== Ier3 Radiation-inducible immediate-early gene IEX-1, Mus musculus ==

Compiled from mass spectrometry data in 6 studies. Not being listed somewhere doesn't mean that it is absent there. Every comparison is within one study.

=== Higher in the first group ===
- 6-AN/Cys@ZIF-8 (24 h) vs untreated, in mouse Hepa1-6 hepatoma cells: 2.1× (n=4)
- IL-4 and IL-33 vs untreated, in cultured primary mouse mast cells: 1.7× (n=4)
- IgE, IL-4 and IL-33 vs untreated, in cultured primary mouse mast cells: 2.5× (n=4)
- Psmb7 knockout vs ROSA control knockout, untreated, in RAW264.7-Dox-Cas9 mouse macrophage cells with Cas9 induced by doxycycline: 6.5× (n=3)
- Psmb7 knockout vs ROSA control knockout, both stimulated with LPS, in RAW264.7-Dox-Cas9 mouse macrophage cells with Cas9 induced by doxycycline: 2.3× (n=3)
- LPS vs untreated, in ROSA control knockout cells, in RAW264.7-Dox-Cas9 mouse macrophage cells with Cas9 induced by doxycycline: 9.4× (n=3)

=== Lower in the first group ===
- 32 °C vs 37 °C, both in 350 mOsm/l medium, in quiescent primary lung fibroblasts from mice, grown to confluence in culture: 2.1× (n=2)

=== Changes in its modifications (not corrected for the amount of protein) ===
- S18 phosphorylation (P46694): HBSS starvation (1 h) vs fed DMEM, in ULK1-re-expressing cells, in ULK1/ULK2 double knockout mouse embryonic fibroblasts: 4.1× lower (n=5)
- S31 phosphorylation (P46694): HBSS starvation (1 h) vs fed DMEM, in ULK1-re-expressing cells, in ULK1/ULK2 double knockout mouse embryonic fibroblasts: 3.1× lower (n=5)
- S31 phosphorylation (P46694): 450 mOsm/l medium vs 350 mOsm/l control, both at 37 °C, in quiescent primary lung fibroblasts from mice, grown to confluence in culture: 2.1× higher (n=2)
- T119 O-GalNAc glycosylation (P46694): Galnt3 knockout vs wild type, in submandibular gland of six-month-old male mice: 2.3× higher (n=2)